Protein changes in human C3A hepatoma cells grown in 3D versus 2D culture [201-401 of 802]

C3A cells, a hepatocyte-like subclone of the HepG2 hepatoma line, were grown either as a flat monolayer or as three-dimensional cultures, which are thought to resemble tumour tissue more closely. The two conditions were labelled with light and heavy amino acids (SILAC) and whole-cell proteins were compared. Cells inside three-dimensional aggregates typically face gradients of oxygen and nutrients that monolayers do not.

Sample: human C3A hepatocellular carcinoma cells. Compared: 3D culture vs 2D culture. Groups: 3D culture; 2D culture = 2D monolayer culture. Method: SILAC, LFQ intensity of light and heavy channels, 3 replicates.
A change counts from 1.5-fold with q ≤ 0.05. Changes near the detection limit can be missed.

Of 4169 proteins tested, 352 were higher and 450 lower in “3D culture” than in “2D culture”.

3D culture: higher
H2AC21 (Histone H2A type 2-B): 2.3-fold, 3/3 agree; RHPN2 (Rhophilin-2): 2.3-fold, 2/2 agree; RAB42 (Ras-related protein Rab-42): 2.3-fold, 2/2 agree; PGK1 (Phosphoglycerate kinase 1): 2.3-fold, 3/3 agree; UBE2G1 (Ubiquitin-conjugating enzyme E2 G1): 2.3-fold, 2/2 agree; PHKA2 (Phosphorylase b kinase regulatory subunit alpha, liver isoform): 2.3-fold, 2/2 agree; MSH6 (DNA mismatch repair protein Msh6): 2.3-fold, 3/3 agree; ELP3 (Elongator complex protein 3): 2.3-fold, 3/3 agree; SHPRH (E3 ubiquitin-protein ligase SHPRH): 2.3-fold, 2/2 agree; NFAT5 (Nuclear factor of activated T-cells 5): 2.2-fold, 2/2 agree; SMAP1 (Stromal membrane-associated protein 1): 2.2-fold, 2/2 agree; ENO3 (Beta-enolase): 2.2-fold, 2/2 agree; BCAM (Basal cell adhesion molecule): 2.2-fold, 3/3 agree; PLEKHA1 (Pleckstrin homology domain-containing family A member 1): 2.2-fold, 2/2 agree; SP140L (Nuclear body protein SP140-like protein): 2.2-fold, 2/2 agree.
SLC11A2 (Natural resistance-associated macrophage protein 2): 2.2-fold, 2/2 agree; CENPV (Centromere protein V): 2.2-fold, 3/3 agree; PKM (Pyruvate kinase PKM): 2.2-fold, 3/3 agree; PPHLN1 (Periphilin-1): 2.2-fold, 3/3 agree; SLC16A1 (Monocarboxylate transporter 1): 2.2-fold, 3/3 agree; LSM14A (Protein LSM14 homolog A): 2.2-fold, 2/2 agree; DCK (Deoxycytidine kinase): 2.2-fold, 3/3 agree; ZMYM3 (Zinc finger MYM-type protein 3): 2.2-fold, 3/3 agree; SPRY4 (Protein sprouty homolog 4): 2.2-fold, 2/2 agree; FILIP1L (Filamin A-interacting protein 1-like): 2.1-fold, 2/2 agree; AKAP17A (A-kinase anchor protein 17A): 2.1-fold, 2/2 agree; DMTN (Dematin): 2.1-fold, 3/3 agree; ASGR1 (Asialoglycoprotein receptor 1): 2.1-fold, 3/3 agree; MCM3 (DNA replication licensing factor MCM3): 2.1-fold, 3/3 agree; SRSF9 (Serine/arginine-rich splicing factor 9): 2.1-fold, 3/3 agree.
RFX1 (MHC class II regulatory factor RFX1): 2.1-fold, 2/2 agree; ENO1 (Alpha-enolase): 2.1-fold, 3/3 agree; CADM1 (Cell adhesion molecule 1): 2.1-fold, 3/3 agree; FMNL2 (Formin-like protein 2): 2.1-fold, 3/3 agree; PPAT (Amidophosphoribosyltransferase): 2.1-fold, 3/3 agree; MAP2K1 (Dual specificity mitogen-activated protein kinase kinase 1): 2.1-fold, 3/3 agree; RHOF (Rho-related GTP-binding protein RhoF): 2.1-fold, 3/3 agree; UTRN (Utrophin): 2.1-fold, 3/3 agree; VRK1 (Serine/threonine-protein kinase VRK1): 2.1-fold, 3/3 agree; NUMA1 (Nuclear mitotic apparatus protein 1): 2.1-fold, 3/3 agree; MSH2 (DNA mismatch repair protein Msh2): 2-fold, 3/3 agree; BCAR3 (Breast cancer anti-estrogen resistance protein 3): 2-fold, 2/2 agree; LPCAT1 (Lysophosphatidylcholine acyltransferase 1): 2-fold, 3/3 agree; EPB41L2 (Band 4.1-like protein 2): 2-fold, 3/3 agree; KANK1 (KN motif and ankyrin repeat domain-containing protein 1): 2-fold, 3/3 agree.
TUBGCP3 (Gamma-tubulin complex component 3): 2-fold, 2/2 agree; SPIN1/SPIN3 (Spindlin-1): 2-fold, 2/2 agree; EGLN1 (Egl nine homolog 1): 2-fold, 2/2 agree; H3C1/H3-4/H3-5 (Histone H3.1): 2-fold, 2/2 agree; FEN1 (Flap endonuclease 1): 2-fold, 3/3 agree; ERO1A (ERO1-like protein alpha): 2-fold, 3/3 agree; PTTG1IP (Pituitary tumor-transforming gene 1 protein-interacting protein): 2-fold, 3/3 agree; POLD1 (DNA polymerase delta catalytic subunit): 2-fold, 3/3 agree; RFC5 (Replication factor C subunit 5): 2-fold, 3/3 agree; SAP30BP (SAP30-binding protein): 2-fold, 3/3 agree; LGALS3 (Galectin-3): 2-fold, 3/3 agree; RBPJ (Recombining binding protein suppressor of hairless): 2-fold, 3/3 agree; TCEA3 (Transcription elongation factor A protein 3): 2-fold, 3/3 agree; ANGPTL8 (Angiopoietin-like protein 8): 2-fold, 3/3 agree; MAPT (Microtubule-associated protein tau): 2-fold, 2/2 agree.
H1-10 (Histone H1.10): 2-fold, 3/3 agree; RAP2B (Ras-related protein Rap-2b): 2-fold, 3/3 agree; PAICS (Bifunctional phosphoribosylaminoimidazole carboxylase/phosphoribosylaminoimidazole succinocarboxamide synthetase): 1.9-fold, 3/3 agree; RFC3 (Replication factor C subunit 3): 1.9-fold, 3/3 agree; TEAD1/TEAD3 (Transcriptional enhancer factor TEF-1): 1.9-fold, 2/2 agree; VPS37A (Vacuolar protein sorting-associated protein 37A): 1.9-fold, 3/3 agree; GPT2 (Alanine aminotransferase 2): 1.9-fold, 3/3 agree; H2AC14/H2AC12/H2AJ/… (Histone H2A type 1-J): 1.9-fold, 3/3 agree; ANP32E (Acidic leucine-rich nuclear phosphoprotein 32 family member E): 1.9-fold, 3/3 agree; F11R (Junctional adhesion molecule A): 1.9-fold, 3/3 agree; CRKL (Crk-like protein): 1.9-fold, 3/3 agree; FABP5 (Fatty acid-binding protein 5): 1.9-fold, 3/3 agree; KYAT1 (Kynurenine--oxoglutarate transaminase 1): 1.9-fold, 3/3 agree; TMPO (Lamina-associated polypeptide 2, isoform alpha): 1.9-fold, 3/3 agree; H2BC21/H2BC3/H2BC17/… (Histone H2B type 2-E): 1.9-fold, 3/3 agree.
DSP (Desmoplakin): 1.9-fold, 3/3 agree; CBX5 (Chromobox protein homolog 5): 1.9-fold, 3/3 agree; IREB2 (Iron-responsive element-binding protein 2): 1.9-fold, 3/3 agree; TBC1D4 (TBC1 domain family member 4): 1.9-fold, 3/3 agree; ATXN3 (Ataxin-3): 1.9-fold, 2/2 agree; MAD2L1 (Mitotic spindle assembly checkpoint protein MAD2A): 1.9-fold, 2/2 agree; BSG (Basigin): 1.9-fold, 3/3 agree; TDP2 (Tyrosyl-DNA phosphodiesterase 2): 1.9-fold, 3/3 agree; ADI1 (Acireductone dioxygenase): 1.9-fold, 3/3 agree; PBRM1 (Protein polybromo-1): 1.8-fold, 3/3 agree; WIPI1 (WD repeat domain phosphoinositide-interacting protein 1): 1.8-fold, 2/2 agree; ENTPD2 (Ectonucleoside triphosphate diphosphohydrolase 2): 1.8-fold, 2/2 agree; UBXN7 (UBX domain-containing protein 7): 1.8-fold, 3/3 agree; CLIP2 (CAP-Gly domain-containing linker protein 2): 1.8-fold, 3/3 agree; STBD1 (Starch-binding domain-containing protein 1): 1.8-fold, 2/2 agree.
FKBP14 (Peptidyl-prolyl cis-trans isomerase FKBP14): 1.8-fold, 2/2 agree; DNAJC9 (DnaJ homolog subfamily C member 9): 1.8-fold, 3/3 agree; KDM3B (Lysine-specific demethylase 3B): 1.8-fold, 3/3 agree; ISG20 (Interferon-stimulated gene 20 kDa protein): 1.8-fold, 2/2 agree; RFC4 (Replication factor C subunit 4): 1.8-fold, 3/3 agree; H4C1 (Histone H4): 1.8-fold, 3/3 agree; CSTB (Cystatin-B): 1.8-fold, 3/3 agree; H2BC14/H2BC15/H2BC9/… (Histone H2B type 1-M): 1.8-fold, 3/3 agree; ESPN (Espin): 1.8-fold, 3/3 agree; DEK (Protein DEK): 1.8-fold, 3/3 agree.

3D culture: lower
HS1BP3 (HCLS1-binding protein 3): 2.2-fold, 3/3 agree; TIMM8B (Mitochondrial import inner membrane translocase subunit Tim8 B): 2.2-fold, 2/2 agree; GUF1 (Translation factor GUF1, mitochondrial): 2.2-fold, 2/2 agree; TAPBP (Tapasin): 2.2-fold, 3/3 agree; PFKFB2 (6-phosphofructo-2-kinase/fructose-2,6-bisphosphatase 2): 2.2-fold, 2/2 agree; RBP2 (Retinol-binding protein 2): 2.2-fold, 3/3 agree; DDC (Aromatic-L-amino-acid decarboxylase): 2.2-fold, 3/3 agree; RRAGA/RRAGB (Ras-related GTP-binding protein A): 2.2-fold, 2/2 agree; CES2 (Cocaine esterase): 2.2-fold, 3/3 agree; ACSS3 (Acyl-CoA synthetase short-chain family member 3, mitochondrial): 2.2-fold, 3/3 agree; ACOX2 (Peroxisomal acyl-coenzyme A oxidase 2): 2.2-fold, 3/3 agree.
ACP2 (Lysosomal acid phosphatase): 2.2-fold, 3/3 agree; ALDH1A2 (Retinal dehydrogenase 2): 2.2-fold, 3/3 agree; DTX3L (E3 ubiquitin-protein ligase DTX3L): 2.2-fold, 2/2 agree; CEP131 (Centrosomal protein of 131 kDa): 2.2-fold, 2/2 agree; REEP6 (Receptor expression-enhancing protein 6): 2.2-fold, 3/3 agree; TRIM26 (Tripartite motif-containing protein 26): 2.2-fold, 2/2 agree; ATP6V0A1 (V-type proton ATPase 116 kDa subunit a 1): 2.1-fold, 3/3 agree; PALS1 (Protein PALS1): 2.1-fold, 2/2 agree; CAPN2 (Calpain-2 catalytic subunit): 2.1-fold, 3/3 agree; TSPAN6 (Tetraspanin-6): 2.1-fold, 2/2 agree; ENDOD1 (Endonuclease domain-containing 1 protein): 2.1-fold, 2/2 agree.
TP53I3 (Quinone oxidoreductase PIG3): 2.1-fold, 3/3 agree; NHLRC3 (NHL repeat-containing protein 3): 2.1-fold, 2/2 agree; FUCA2 (Plasma alpha-L-fucosidase): 2.1-fold, 3/3 agree; NAGK (N-acetyl-D-glucosamine kinase): 2.1-fold, 3/3 agree; KRT18 (Keratin, type I cytoskeletal 18): 2.1-fold, 3/3 agree; APOE (Apolipoprotein E): 2.1-fold, 3/3 agree; CBR1 (Carbonyl reductase [NADPH] 1): 2.1-fold, 3/3 agree; MAOA (Amine oxidase [flavin-containing] A): 2.1-fold, 3/3 agree; LYZ (Lysozyme C): 2.1-fold, 3/3 agree; SH3BGRL3 (SH3 domain-binding glutamic acid-rich-like protein 3): 2.1-fold, 3/3 agree; B4GAT1 (Beta-1,4-glucuronyltransferase 1): 2.1-fold, 2/2 agree.
TIGAR (Fructose-2,6-bisphosphatase TIGAR): 2.1-fold, 3/3 agree; PSAP (Prosaposin): 2.1-fold, 3/3 agree; GAA (Lysosomal alpha-glucosidase): 2.1-fold, 3/3 agree; FUCA1 (Tissue alpha-L-fucosidase): 2.1-fold, 3/3 agree; TAX1BP3 (Tax1-binding protein 3): 2.1-fold, 3/3 agree; CBR3 (Carbonyl reductase [NADPH] 3): 2.1-fold, 3/3 agree; SLC27A2 (Long-chain fatty acid transport protein 2): 2.1-fold, 3/3 agree; NLRX1 (NLR family member X1): 2.1-fold, 2/2 agree; NEU1 (Sialidase-1): 2-fold, 3/3 agree; LIPA (Lysosomal acid lipase/cholesteryl ester hydrolase): 2-fold, 3/3 agree; COA6 (Cytochrome c oxidase assembly factor 6 homolog): 2-fold, 3/3 agree.
KGD4 (Alpha-ketoglutarate dehydrogenase component 4): 2-fold, 3/3 agree; CD74 (HLA class II histocompatibility antigen gamma chain): 2-fold, 3/3 agree; GSN (Gelsolin): 2-fold, 3/3 agree; GHDC (GH3 domain-containing protein): 2-fold, 3/3 agree; CORO2A (Coronin-2A): 2-fold, 3/3 agree; XPNPEP2 (Xaa-Pro aminopeptidase 2): 2-fold, 2/2 agree; RGN (Regucalcin): 2-fold, 3/3 agree; PLBD2 (Putative phospholipase B-like 2): 2-fold, 3/3 agree; CTSA (Lysosomal protective protein): 2-fold, 3/3 agree; ICAM1 (Intercellular adhesion molecule 1): 2-fold, 3/3 agree; ABCB1 (ATP-dependent translocase ABCB1): 2-fold, 3/3 agree.
SERPINF1 (Pigment epithelium-derived factor): 2-fold, 3/3 agree; GLYCTK (Glycerate kinase): 2-fold, 3/3 agree; AGR2 (Anterior gradient protein 2 homolog): 2-fold, 3/3 agree; SLC25A20 (Mitochondrial carnitine/acylcarnitine carrier protein): 2-fold, 3/3 agree; PAFAH2 (Platelet-activating factor acetylhydrolase 2, cytoplasmic): 2-fold, 3/3 agree; PCK2 (Phosphoenolpyruvate carboxykinase [GTP], mitochondrial): 2-fold, 3/3 agree; SNAPIN (SNARE-associated protein Snapin): 2-fold, 2/2 agree; TXNRD2 (Thioredoxin reductase 2, mitochondrial): 2-fold, 3/3 agree; BDH1 (D-beta-hydroxybutyrate dehydrogenase, mitochondrial): 2-fold, 3/3 agree; DDX28 (Probable ATP-dependent RNA helicase DDX28): 2-fold, 3/3 agree; HEXA (Beta-hexosaminidase subunit alpha): 2-fold, 3/3 agree.
FAM241A (Uncharacterized protein FAM241A): 2-fold, 2/2 agree; RAB32 (Ras-related protein Rab-32): 1.9-fold, 3/3 agree; GDAP2 (Ganglioside-induced differentiation-associated protein 2): 1.9-fold, 3/3 agree; HDHD3 (Haloacid dehalogenase-like hydrolase domain-containing protein 3): 1.9-fold, 3/3 agree; DECR2 (Peroxisomal 2,4-dienoyl-CoA reductase [(3E)-enoyl-CoA-producing]): 1.9-fold, 3/3 agree; INPP1 (Inositol polyphosphate 1-phosphatase): 1.9-fold, 3/3 agree; MYH14 (Myosin-14): 1.9-fold, 3/3 agree; NUDT9 (ADP-ribose pyrophosphatase, mitochondrial): 1.9-fold, 3/3 agree; ATP13A1 (Endoplasmic reticulum transmembrane helix translocase): 1.9-fold, 3/3 agree; ALG1 (Chitobiosyldiphosphodolichol beta-mannosyltransferase): 1.9-fold, 2/2 agree; PLA2G12B (Group XIIB secretory phospholipase A2-like protein): 1.9-fold, 3/3 agree.
SLC39A4 (Zinc transporter ZIP4): 1.9-fold, 2/2 agree; COA4 (Cytochrome c oxidase assembly factor 4 homolog, mitochondrial): 1.9-fold, 2/2 agree; EHHADH (Peroxisomal bifunctional enzyme): 1.9-fold, 3/3 agree; SLC30A1 (Proton-coupled zinc antiporter SLC30A1): 1.9-fold, 3/3 agree; SLC12A7 (Solute carrier family 12 member 7): 1.9-fold, 2/2 agree; CRAT (Carnitine O-acetyltransferase): 1.9-fold, 3/3 agree; TAGLN (Transgelin): 1.9-fold, 3/3 agree; ACSL5 (Long-chain-fatty-acid--CoA ligase 5): 1.9-fold, 3/3 agree; FAHD1 (Oxaloacetate tautomerase FAHD1, mitochondrial): 1.9-fold, 3/3 agree; PATJ (InaD-like protein): 1.9-fold, 2/2 agree; BLOC1S3 (Biogenesis of lysosome-related organelles complex 1 subunit 3): 1.9-fold, 2/2 agree.
SPRYD4 (SPRY domain-containing protein 4): 1.9-fold, 2/2 agree; PPP2R2D (Serine/threonine-protein phosphatase 2A 55 kDa regulatory subunit B delta isoform): 1.9-fold, 3/3 agree; HMGA1 (High mobility group protein HMG-I/HMG-Y): 1.9-fold, 3/3 agree; TIMM8A (Mitochondrial import inner membrane translocase subunit Tim8 A): 1.9-fold, 3/3 agree; DHRS2 (Dehydrogenase/reductase SDR family member 2, mitochondrial): 1.9-fold, 3/3 agree; CTSL (Procathepsin L): 1.9-fold, 2/2 agree; STARD10 (START domain-containing protein 10): 1.9-fold, 3/3 agree; STIM1 (Stromal interaction molecule 1): 1.9-fold, 3/3 agree; ARPC5L (Actin-related protein 2/3 complex subunit 5-like protein): 1.9-fold, 3/3 agree; ACSF3 (Malonate--CoA ligase ACSF3, mitochondrial): 1.9-fold, 3/3 agree; D2HGDH (D-2-hydroxyglutarate dehydrogenase, mitochondrial): 1.9-fold, 3/3 agree.
ATP6V0D1 (V-type proton ATPase subunit d 1): 1.9-fold, 3/3 agree; ATP6V0C (V-type proton ATPase 16 kDa proteolipid subunit c): 1.9-fold, 2/2 agree.